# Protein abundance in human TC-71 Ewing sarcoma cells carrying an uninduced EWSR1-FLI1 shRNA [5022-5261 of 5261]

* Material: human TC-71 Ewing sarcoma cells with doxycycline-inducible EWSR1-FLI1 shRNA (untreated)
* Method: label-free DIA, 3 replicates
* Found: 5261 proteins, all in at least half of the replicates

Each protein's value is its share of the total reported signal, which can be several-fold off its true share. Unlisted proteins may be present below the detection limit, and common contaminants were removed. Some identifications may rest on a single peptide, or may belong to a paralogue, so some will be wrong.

rank,gene,amount (ppm)
5022,MSRB2,1.5
5023,IBTK,1.5
5024,TUT1,1.4
5025,B4GALT5,1.4
5026,MANBAL,1.4
5027,CCDC50,1.4
5028,ADGRA3,1.4
5029,USP1,1.4
5030,PDGFRB,1.4
5031,NOL8,1.4
5032,SYT15,1.4
5033,BRD9,1.4
5034,PRKD3,1.4
5035,TBPL1,1.4
5036,PPP1R35,1.3
5037,ORMDL1,1.3
5038,PLSCR1,1.3
5039,FBXO45,1.3
5040,SENP1,1.3
5041,LBH,1.3
5042,STAT2,1.3
5043,SIAE,1.3
5044,PTGFRN,1.3
5045,FAAP100,1.3
5046,DAP,1.3
5047,F9,1.3
5048,FOXP4,1.3
5049,PRAME,1.3
5050,GXYLT1,1.3
5051,BNIP2,1.3
5052,OSTF1,1.3
5053,NOS3,1.3
5054,CCNB2,1.3
5055,SURF2,1.3
5056,FHIP2B,1.3
5057,NDUFAF2,1.2
5058,YAP1,1.2
5059,RBFOX2,1.2
5060,PTPMT1,1.2
5061,STRIP2,1.2
5062,SIRT6,1.2
5063,CRELD2,1.2
5064,S100A16,1.2
5065,MED8,1.2
5066,DNAJC30,1.2
5067,RAMP2,1.2
5068,RYBP,1.2
5069,TINF2,1.2
5070,MSRA,1.2
5071,VPS37A,1.2
5072,PI4K2B,1.2
5073,OIP5,1.2
5074,RNF181,1.1
5075,WASHC2A,1.1
5076,MAU2,1.1
5077,FAM136A,1.1
5078,TXNDC15,1.1
5079,MBD1,1.1
5080,YAF2,1.1
5081,CHML,1.1
5082,TADA3,1.1
5083,A1BG,1.1
5084,GPX4,1.1
5085,PNMA2,1.1
5086,RBM38,1.1
5087,THBS3,1.1
5088,RAB33B,1.1
5089,TMEM259,1.1
5090,GABPB1,1.1
5091,AGO1,1.1
5092,OTC,1.1
5093,PRKRIP1,1.1
5094,ASB3,1.1
5095,P3H4,1.1
5096,MTFR2,1.1
5097,ZBTB25,1
5098,AP5B1,1
5099,CPNE2,1
5100,TMEM161A,1
5101,DAB1,1
5102,PRR12,1
5103,HDDC3,1
5104,MRTFB,1
5105,FZD1,1
5106,RNF170,1
5107,NRGN,1
5108,TAF4,1
5109,C1QTNF3,1
5110,SIRPB1,1
5111,PPP1R2,1
5112,DNAJB14,0.98
5113,TXN2,0.95
5114,GREB1L,0.95
5115,NHLRC3,0.95
5116,MYL6B,0.95
5117,MTERF4,0.95
5118,RAD9A,0.94
5119,UQCC6,0.93
5120,ARNT,0.93
5121,POLR2K,0.93
5122,GSTCD,0.93
5123,MLLT11,0.93
5124,SP2,0.92
5125,PTPRJ,0.92
5126,AZGP1,0.92
5127,NEK3,0.9
5128,RBM4B,0.9
5129,SP100,0.9
5130,DHRS4,0.89
5131,STK25,0.89
5132,DMAC2L,0.89
5133,CKS1B,0.88
5134,ICAM5,0.88
5135,IFITM3,0.87
5136,TMEM123,0.86
5137,C1orf122,0.86
5138,SLC19A1,0.86
5139,NUMB,0.86
5140,ACAD10,0.86
5141,DYM,0.86
5142,STARD9,0.85
5143,HECTD4,0.85
5144,C1orf52,0.85
5145,CCDC106,0.84
5146,MIB1,0.83
5147,RCCD1,0.81
5148,DTNBP1,0.8
5149,FOXO1,0.8
5150,LYZ,0.8
5151,EIF1,0.79
5152,BGN,0.79
5153,RBSN,0.77
5154,MAST3,0.77
5155,SEMA3A,0.76
5156,ZFAND5,0.76
5157,DSN1,0.75
5158,ALG8,0.75
5159,PIAS1,0.75
5160,LEPROT,0.75
5161,AFF4,0.75
5162,NFIA,0.75
5163,BCL2L1,0.75
5164,FKBP14,0.74
5165,SERPINB8,0.73
5166,AP1S3,0.73
5167,UBASH3B,0.73
5168,ACOT11,0.72
5169,DYSF,0.72
5170,SUPT3H,0.71
5171,PCYOX1L,0.71
5172,UBE2F,0.71
5173,ZBTB8OS,0.71
5174,RRAS,0.69
5175,PGS1,0.69
5176,DROSHA,0.69
5177,BAG4,0.68
5178,SH3GL3,0.67
5179,FAM118A,0.67
5180,NR2C2AP,0.67
5181,KDM6A,0.65
5182,NFE2L2,0.64
5183,SRSF8,0.64
5184,SHCBP1,0.63
5185,TLK2,0.63
5186,SLC39A14,0.63
5187,RILPL1,0.62
5188,CIC,0.62
5189,SMG5,0.62
5190,ANGEL2,0.61
5191,SLC39A9,0.61
5192,NDUFAF5,0.59
5193,AFF1,0.58
5194,RAC2,0.58
5195,EVPL,0.58
5196,FOXJ3,0.58
5197,CA2,0.57
5198,ATXN3,0.57
5199,RNPC3,0.55
5200,DENND6A,0.54
5201,SLC67A1,0.54
5202,ARMCX2,0.53
5203,ARL5B,0.52
5204,ELOVL6,0.52
5205,ATG4C,0.51
5206,LY6K,0.51
5207,LGMN,0.5
5208,ADGRA2,0.49
5209,TYROBP,0.49
5210,CDKN1B,0.48
5211,HAUS3,0.47
5212,ZNF629,0.47
5213,CASP1,0.46
5214,CLEC14A,0.45
5215,FZD7,0.45
5216,RRAGC,0.45
5217,ZC2HC1A,0.45
5218,TAX1BP3,0.44
5219,CD99L2,0.44
5220,SHROOM2,0.44
5221,GTF3A,0.44
5222,USP33,0.43
5223,C2orf76,0.42
5224,S100A8,0.41
5225,CHD9,0.41
5226,FSD1,0.39
5227,LRCH2,0.37
5228,DOLK,0.37
5229,TIMM23,0.36
5230,RNF220,0.36
5231,URGCP,0.34
5232,LHPP,0.34
5233,WDR47,0.34
5234,CDK2AP1,0.33
5235,PIAS2,0.33
5236,SRGAP1,0.32
5237,MIEF1,0.32
5238,GIPC2,0.3
5239,SSNA1,0.28
5240,ETV6,0.27
5241,SLC4A7,0.26
5242,CHURC1,0.24
5243,AMFR,0.24
5244,DHX32,0.23
5245,AMBRA1,0.23
5246,EIF1B,0.21
5247,DCDC2,0.21
5248,RBKS,0.21
5249,AP5Z1,0.21
5250,DIS3L,0.17
5251,APOBEC3F,0.16
5252,ZNF703,0.16
5253,WDR55,0.15
5254,BSDC1,0.14
5255,SMIM11,0.12
5256,PXMP4,0.092
5257,KRTDAP,0.092
5258,BAP1,0.051
5259,TSR3,0.028
5260,ST7,0.023
5261,C16orf89,0.0074